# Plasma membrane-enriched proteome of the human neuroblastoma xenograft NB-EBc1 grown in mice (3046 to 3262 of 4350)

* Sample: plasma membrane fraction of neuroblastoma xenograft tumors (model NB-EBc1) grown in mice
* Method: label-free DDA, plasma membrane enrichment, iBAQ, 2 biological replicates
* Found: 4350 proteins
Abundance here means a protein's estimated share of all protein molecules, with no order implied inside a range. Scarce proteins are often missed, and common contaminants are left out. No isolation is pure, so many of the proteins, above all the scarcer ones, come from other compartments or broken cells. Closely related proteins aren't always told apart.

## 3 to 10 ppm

| symbol | description | usual location |
| --- | --- | --- |
| ADCY9 | Adenylate cyclase type 9 | cell membrane |
| AKT1 | RAC-alpha serine/threonine-protein kinase | cytoplasm and nucleus |
| ALG12 | Dol-P-Man:Man(7)GlcNAc(2)-PP-Dol alpha-1,6-mannosyltransferase | endoplasmic reticulum |
| ALG6 | Dolichyl pyrophosphate Man9GlcNAc2 alpha-1,3-glucosyltransferase | endoplasmic reticulum |
| AMFR | E3 ubiquitin-protein ligase AMFR | endoplasmic reticulum |
| ARIH2 | E3 ubiquitin-protein ligase ARIH2 | nucleus and cytoplasm |
| ARL6IP4 | ADP-ribosylation factor-like protein 6-interacting protein 4 | nucleus and nucleolus |
| ASPSCR1 | Tether containing UBX domain for GLUT4 | endomembrane system and endoplasmic reticulum |
| ATG4B | Cysteine protease ATG4B | cytoplasm and cytosol |
| ATP1B2 | Sodium/potassium-transporting ATPase subunit beta-2 | cell membrane |
| AVL9 | Late secretory pathway protein AVL9 homolog | recycling endosome and membrane |
| B3GALT6 | Beta-1,3-galactosyltransferase 6 | Golgi |
| B4GAT1 | Beta-1,4-glucuronyltransferase 1 | Golgi |
| BAG5 | BAG family molecular chaperone regulator 5 |  |
| BCCIP | BRCA2 and CDKN1A-interacting protein | nucleus and cytoplasm |
| BIRC6 | Dual E2 ubiquitin-conjugating enzyme/E3 ubiquitin-protein ligase BIRC6 | Golgi and endosome |
| BMPR1A | Bone morphogenetic protein receptor type-1A | cell membrane and cell surface |
| BORCS5 | BLOC-1-related complex subunit 5 | lysosome |
| BSCL2 | Seipin | endoplasmic reticulum and lipid droplet |
| CABLES1 | CDK5 and ABL1 enzyme substrate 1 | nucleus and cytoplasm |
| CBARP | Voltage-dependent calcium channel beta subunit-associated regulatory protein | cytoplasmic vesicle and secretory vesicle |
| CCDC90B | Coiled-coil domain-containing protein 90B, mitochondrial | mitochondrion |
| CDC42BPB | Serine/threonine-protein kinase MRCK beta | cytoplasm and cell membrane |
| CDCA3 | Cell division cycle-associated protein 3 | cytoplasm and cytosol |
| CDH10 | Cadherin-10 | cell membrane |
| CELSR2 | Cadherin EGF LAG seven-pass G-type receptor 2 | cell membrane |
| CFAP20 | Cilia- and flagella-associated protein 20 | nucleus and cytoplasm |
| CLTB | Clathrin light chain B | cytoplasmic vesicle membrane and membrane |
| CMIP | C-Maf-inducing protein | nucleus and cytoplasm |
| CNNM2 | Metal transporter CNNM2 | cell membrane |
| CSDE1 | Cold shock domain-containing protein E1 | cytoplasm and stress granule |
| CSK | Tyrosine-protein kinase CSK | cytoplasm and cell membrane |
| CSTF2 | Cleavage stimulation factor subunit 2 | nucleus |
| CTBP1 | C-terminal-binding protein 1 | cytoplasm and nucleus |
| CUL4A | Cullin-4A |  |
| CYGB | Cytoglobin | cytoplasm and nucleus |
| DCTN6 | Dynactin subunit 6 | cytoplasm and cytoskeleton |
| DENND10 | DENN domain-containing protein 10 | late endosome |
| DERA | Deoxyribose-phosphate aldolase | cytoplasm and cytoplasmic granule |
| DHODH | Dihydroorotate dehydrogenase (quinone), mitochondrial | mitochondrion |
| DHRS7B | Dehydrogenase/reductase SDR family member 7B | endoplasmic reticulum |
| DNAJB14 | DnaJ homolog subfamily B member 14 | endoplasmic reticulum and nucleus |
| DNAJC30 | DnaJ homolog subfamily C member 30, mitochondrial | mitochondrion |
| DPP6 | A-type potassium channel modulatory protein DPP6 | cell membrane |
| DPY19L4 | Probable C-mannosyltransferase DPY19L4 | membrane |
| DRAP1 | Dr1-associated corepressor | nucleus |
| DTD2 | D-aminoacyl-tRNA deacylase 2 | cytoplasm |
| DVL2 | Segment polarity protein dishevelled homolog DVL-2 | cell membrane and cytoplasm |
| DVL3 | Segment polarity protein dishevelled homolog DVL-3 | cytoplasm |
| EIF2B3 | Translation initiation factor eIF2B subunit gamma | cytoplasm and cytosol |
| EIF4A2 | Eukaryotic initiation factor 4A-II |  |
| ENG | Endoglin | cell membrane |
| EPHB1 | Ephrin type-B receptor 1 | cell membrane and early endosome membrane |
| ERAP1 | Endoplasmic reticulum aminopeptidase 1 | endoplasmic reticulum |
| EXOC8 | Exocyst complex component 8 | cytoplasm and perinuclear region |
| EXOSC9 | Exosome complex component RRP45 | cytoplasm and nucleus |
| EYA3 | Protein phosphatase EYA3 | cytoplasm and nucleus |
| F2R | Proteinase-activated receptor 1 | cell membrane |
| FAM3A | Protein FAM3A | secreted |
| FAR2 | Fatty acyl-CoA reductase 2 | peroxisome |
| FBXO7 | F-box only protein 7 | cytoplasm and nucleus |
| FLII | Protein flightless-1 homolog | nucleus and cytoplasm |
| FMN2 | Formin-2 | cytoplasm and cytoskeleton |
| FN1 | Fibronectin | secreted and extracellular space |
| FNTB | Protein farnesyltransferase subunit beta |  |
| FTH1 | Ferritin heavy chain | cytoplasm and lysosome |
| FUT11 | GDP-fucose protein O-fucosyltransferase 4 | endoplasmic reticulum |
| GALNS | N-acetylgalactosamine-6-sulfatase | lysosome |
| GEMIN2 | Gem-associated protein 2 | nucleus and gem |
| GLB1L2 | Beta-galactosidase-1-like protein 2 | secreted |
| GPHN | Gephyrin | postsynaptic cell membrane and cell membrane |
| GPN3 | GPN-loop GTPase 3 |  |
| GPX3 | Glutathione peroxidase 3 | secreted |
| GRID1 | Glutamate receptor ionotropic, delta-1 | postsynaptic cell membrane |
| GTF3C5 | General transcription factor 3C polypeptide 5 | nucleus |
| HIBADH | 3-hydroxyisobutyrate dehydrogenase, mitochondrial | mitochondrion |
| HP1BP3 | Heterochromatin protein 1-binding protein 3 | nucleus and chromosome |
| HPF1 | Histone PARylation factor 1 | chromosome and nucleus |
| IFT27 | Intraflagellar transport protein 27 homolog | cell projection and cilium |
| IGBP1 | Immunoglobulin-binding protein 1 | cytoplasm |
| ITGA2B | Integrin alpha-IIb | membrane |
| ITM2B | Integral membrane protein 2B | Golgi and cell membrane |
| KCNJ8 | ATP-sensitive inward rectifier potassium channel 8 | membrane |
| KCTD12 | BTB/POZ domain-containing protein KCTD12 | presynaptic cell membrane and postsynaptic cell membrane |
| KDM1A | Lysine-specific histone demethylase 1A | nucleus and chromosome |
| KPNA4 | Importin subunit alpha-3 | cytoplasm and nucleus |
| LIG3 | DNA ligase 3 | mitochondrion and nucleus |
| LIMA1 | LIM domain and actin-binding protein 1 | cytoplasm and cell junction |
| LRFN1 | Leucine-rich repeat and fibronectin type III domain-containing protein 1 | membrane and synapse |
| LRP6 | Low-density lipoprotein receptor-related protein 6 | cell membrane and endoplasmic reticulum |
| MACO1 | Macoilin | nucleus and cell projection |
| MACROD1 | ADP-ribose glycohydrolase MACROD1 | nucleus |
| MAN1B1 | Endoplasmic reticulum mannosyl-oligosaccharide 1,2-alpha-mannosidase | endoplasmic reticulum |
| MARCHF6 | E3 ubiquitin-protein ligase MARCHF6 | endoplasmic reticulum |
| MAT2B | Methionine adenosyltransferase 2 subunit beta |  |
| MED23 | Mediator of RNA polymerase II transcription subunit 23 | nucleus |
| MFSD6 | Major facilitator superfamily domain-containing protein 6 | membrane |
| MGAT2 | Alpha-1,6-mannosyl-glycoprotein 2-beta-N-acetylglucosaminyltransferase | Golgi |
| MLST8 | Target of rapamycin complex subunit LST8 | lysosome and cytoplasm |
| MORF4L1 | Mortality factor 4-like protein 1 | nucleus |
| MPP3 | MAGUK p55 subfamily member 3 | cell membrane and apical cell membrane |
| MRI1 | Methylthioribose-1-phosphate isomerase | nucleus and cytoplasm |
| MRPL18 | Large ribosomal subunit protein uL18m | mitochondrion |
| MRPL4 | Large ribosomal subunit protein uL4m | mitochondrion |
| MRPL45 | Large ribosomal subunit protein mL45 | mitochondrion |
| MRPL46 | Large ribosomal subunit protein mL46 | mitochondrion |
| MRPL47 | Large ribosomal subunit protein uL29m | mitochondrion |
| MRPS30 | Large ribosomal subunit protein mL65 | mitochondrion |
| MRPS34 | Small ribosomal subunit protein mS34 | mitochondrion |
| MRPS7 | Small ribosomal subunit protein uS7m | mitochondrion |
| MSI2 | RNA-binding protein Musashi homolog 2 | cytoplasm |
| MTOR | Serine/threonine-protein kinase mTOR | lysosome and endoplasmic reticulum |
| MVB12B | Multivesicular body subunit 12B | endosome and late endosome membrane |
| MYH4 | Myosin-4 | cytoplasm and myofibril |
| NACAD | NAC-alpha domain-containing protein 1 | cytoplasm and nucleus |
| NAE1 | NEDD8-activating enzyme E1 regulatory subunit | cell membrane |
| NAGK | N-acetyl-D-glucosamine kinase |  |
| NCDN | Neurochondrin | cytoplasm and cytosol |
| NDUFB3 | NADH dehydrogenase [ubiquinone] 1 beta subcomplex subunit 3 | mitochondrion |
| NELFE | Negative elongation factor E | nucleus and chromosome |
| NES | Nestin |  |
| NIBAN2 | Protein Niban 2 | cytoplasm and cytosol |
| NMD3 | 60S ribosomal export protein NMD3 | cytoplasm and nucleus |
| NT5E | 5'-nucleotidase | cell membrane |
| NUP37 | Nucleoporin Nup37 | chromosome and centromere |
| OSBPL3 | Oxysterol-binding protein-related protein 3 | endoplasmic reticulum and cytoplasm |
| P2RX3 | P2X purinoceptor 3 | cell membrane |
| PAM | Peptidyl-glycine alpha-amidating monooxygenase | cytoplasmic vesicle and secretory vesicle membrane |
| PDE12 | 2',5'-phosphodiesterase 12 | mitochondrion |
| PDLIM1 | PDZ and LIM domain protein 1 | cytoplasm and cytoskeleton |
| PDS5B | Sister chromatid cohesion protein PDS5 homolog B | nucleus |
| PDZRN3 | E3 ubiquitin-protein ligase PDZRN3 | synapse and cytoplasm |
| PES1 | Pescadillo homolog | nucleus and nucleolus |
| PEX3 | Peroxisomal biogenesis factor 3 | peroxisome |
| PEX5 | Peroxisomal targeting signal 1 receptor | cytoplasm and cytosol |
| PGP | Glycerol-3-phosphate phosphatase |  |
| PHF6 | PHD finger protein 6 | nucleus and nucleolus |
| PKMYT1 | Membrane-associated tyrosine- and threonine-specific cdc2-inhibitory kinase | endoplasmic reticulum and Golgi |
| PLEKHA7 | Pleckstrin homology domain-containing family A member 7 | cell junction and adherens junction |
| PLS3 | Plastin-3 | cytoplasm |
| PMEL | Melanocyte protein PMEL | endoplasmic reticulum and Golgi |
| PNPLA6 | Patatin-like phospholipase domain-containing protein 6 | endoplasmic reticulum |
| POFUT2 | GDP-fucose protein O-fucosyltransferase 2 | endoplasmic reticulum and Golgi |
| POLR1C | DNA-directed RNA polymerases I and III subunit RPAC1 | nucleus and nucleolus |
| POLR2B | DNA-directed RNA polymerase II subunit RPB2 | nucleus |
| POMK | Protein O-mannose kinase | endoplasmic reticulum |
| POPDC1 | Popeye domain-containing protein 1 | lateral cell membrane and cell junction |
| PPEF1 | Serine/threonine-protein phosphatase with EF-hands 1 |  |
| PPIH | Peptidyl-prolyl cis-trans isomerase H | nucleus and cytoplasm |
| PPP2R5D | Serine/threonine-protein phosphatase 2A 56 kDa regulatory subunit delta isoform | cytoplasm and nucleus |
| PPP4R2 | Serine/threonine-protein phosphatase 4 regulatory subunit 2 | cytoplasm and cytoskeleton |
| PPP6R2 | Serine/threonine-protein phosphatase 6 regulatory subunit 2 | cytoplasm |
| PROCR | Endothelial protein C receptor | membrane |
| PRTFDC1 | Phosphoribosyltransferase domain-containing protein 1 |  |
| PSMG1 | Proteasome assembly chaperone 1 | cytoplasm and endoplasmic reticulum |
| PSPC1 | Paraspeckle component 1 | nucleus and nucleolus |
| PXDN | Peroxidasin homolog | secreted and extracellular space |
| RAB24 | Ras-related protein Rab-24 | cytoplasm and cytosol |
| RAP1GDS1 | Rap1 GTPase-GDP dissociation stimulator 1 | cytoplasm and cytosol |
| RBBP5 | Retinoblastoma-binding protein 5 | nucleus |
| RBM12 | RNA-binding protein 12 | nucleus |
| RECK | Reversion-inducing cysteine-rich protein with Kazal motifs | cell membrane |
| RFC5 | Replication factor C subunit 5 | nucleus |
| RHOBTB3 | Rho-related BTB domain-containing protein 3 | Golgi |
| RIPK1 | Receptor-interacting serine/threonine-protein kinase 1 | cytoplasm and cell membrane |
| RO60 | RNA-binding protein RO60 | cytoplasm |
| ROBO2 | Roundabout homolog 2 | membrane |
| ROCK1 | Rho-associated protein kinase 1 | cytoplasm and cytoskeleton |
| ROCK2 | Rho-associated protein kinase 2 | cytoplasm and cell membrane |
| SAPCD2 | Suppressor APC domain-containing protein 2 | cytoplasm and nucleus |
| SART3 | Spliceosome associated factor 3, U4/U6 recycling protein | nucleus and nucleoplasm |
| SCARF2 | Scavenger receptor class F member 2 | membrane |
| SCYL2 | SCY1-like protein 2 | cytoplasmic vesicle and clathrin-coated vesicle |
| SDSL | Serine dehydratase-like |  |
| SERINC3 | Serine incorporator 3 | cell membrane and Golgi |
| SEZ6L | Seizure 6-like protein | endoplasmic reticulum |
| SGPP1 | Sphingosine-1-phosphate phosphatase 1 | endoplasmic reticulum and cell membrane |
| SLC26A2 | Sulfate transporter | cell membrane and apical cell membrane |
| SLC6A15 | Sodium-dependent neutral amino acid transporter B(0)AT2 | membrane |
| SMARCD2 | SWI/SNF-related matrix-associated actin-dependent regulator of chromatin subfamily D member 2 | nucleus |
| SNAP47 | Synaptosomal-associated protein 47 | endomembrane system and cytoplasm |
| SPPL2B | Signal peptide peptidase-like 2B | cell membrane and Golgi |
| ST8SIA3 | Alpha-N-acetylneuraminate alpha-2,8-sialyltransferase ST8SIA3 | Golgi |
| STAT2 | Signal transducer and activator of transcription 2 | cytoplasm and nucleus |
| SUN2 | SUN domain-containing protein 2 | nucleus and endosome membrane |
| SUOX | Sulfite oxidase, mitochondrial | mitochondrion |
| SVIL | Supervillin | cell membrane and cytoplasm |
| SYMPK | Symplekin | cytoplasm and cytoskeleton |
| SYT5 | Synaptotagmin-5 | cytoplasmic vesicle and secretory vesicle |
| TAOK3 | Serine/threonine-protein kinase TAO3 | cytoplasm and cell membrane |
| TCEA1 | Transcription elongation factor A protein 1 | nucleus |
| TCERG1 | Transcription elongation regulator 1 | nucleus |
| TCOF1 | Treacle protein | nucleus and nucleolus |
| THBS4 | Thrombospondin-4 | endoplasmic reticulum and sarcoplasmic reticulum |
| TMEM67 | Meckelin | cell membrane and endoplasmic reticulum |
| TMOD2 | Tropomodulin-2 | cytoplasm and cytoskeleton |
| TOM1L1 | TOM1-like protein 1 | Golgi and endosome membrane |
| TRAPPC9 | Trafficking protein particle complex subunit 9 | Golgi and endoplasmic reticulum |
| TRIM13 | E3 ubiquitin-protein ligase TRIM13 | endoplasmic reticulum |
| TRIP12 | E3 ubiquitin-protein ligase TRIP12 | nucleus and nucleoplasm |
| TRMT6 | tRNA (adenine(58)-N(1))-methyltransferase non-catalytic subunit TRM6 | nucleus |
| TRPV2 | Transient receptor potential cation channel subfamily V member 2 | cell membrane and cytoplasm |
| TSC1 | Hamartin | lysosome and cytoplasm |
| TTC13 | Tetratricopeptide repeat protein 13 |  |
| TUBA4A | Tubulin alpha-4A chain | cytoplasm and cytoskeleton |
| TUBB1 | Tubulin beta-1 chain | cytoplasm and cytoskeleton |
| UBE2J2 | Ubiquitin-conjugating enzyme E2 J2 | endoplasmic reticulum |
| UBFD1 | Ubiquitin domain-containing protein UBFD1 |  |
| UCHL3 | Ubiquitin carboxyl-terminal hydrolase isozyme L3 | cytoplasm |
| UQCC2 | Ubiquinol-cytochrome c reductase complex assembly factor 2 | mitochondrion |
| USP6NL | USP6 N-terminal-like protein | Golgi and cytoplasmic vesicle |
| VANGL1 | Vang-like protein 1 | cell membrane |
| VPS33B | Vacuolar protein sorting-associated protein 33B | late endosome membrane and lysosome |
| VPS39 | Vam6/Vps39-like protein | cytoplasm and lysosome |
| VPS52 | Vacuolar protein sorting-associated protein 52 homolog | Golgi and endosome membrane |
| WASHC5 | WASH complex subunit 5 | cytoplasm and cytosol |
| WDR41 | WD repeat-containing protein 41 | cytoplasm |